## Central-carbon organic acids in urine of healthy human boys aged 5 to 14

Clean-catch urine from unaffected boys aged 5 to 14, the control group of a Duchenne muscular dystrophy natural history study, was analysed by targeted reversed-phase LC-MS/MS. The panel covers a small set of organic acids from glycolysis and the tricarboxylic acid cycle. Urinary levels reflect both systemic metabolism and kidney handling, and vary with diet and hydration.

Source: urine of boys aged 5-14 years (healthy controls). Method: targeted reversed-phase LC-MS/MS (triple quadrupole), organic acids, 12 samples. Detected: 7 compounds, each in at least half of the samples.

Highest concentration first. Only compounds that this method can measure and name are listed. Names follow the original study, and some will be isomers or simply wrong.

  Citric acid
  2-Oxoglutaric acid
  Lactic acid
  Pyruvic acid
  Succinic acid
  Malic acid
  Fumaric acid